NAMPTP1, Nicotinamide phosphoribosyltransferase in Gallus gallus

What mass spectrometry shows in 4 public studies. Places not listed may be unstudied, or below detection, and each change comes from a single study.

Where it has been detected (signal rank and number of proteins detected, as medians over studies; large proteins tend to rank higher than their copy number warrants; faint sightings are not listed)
- liver; no. 700 of 5300 (1 study)
- DT40 cells; no. 780 of 4100 (1 study)
- brain; no. 1300 of 6300 (1 study)
- embryonic fibroblasts; no. 950 of 2300 (1 study)

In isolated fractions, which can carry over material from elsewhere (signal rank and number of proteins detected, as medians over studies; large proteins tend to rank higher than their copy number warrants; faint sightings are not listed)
- DT40 cells, chromatin; no. 380 of 4200 (1 study)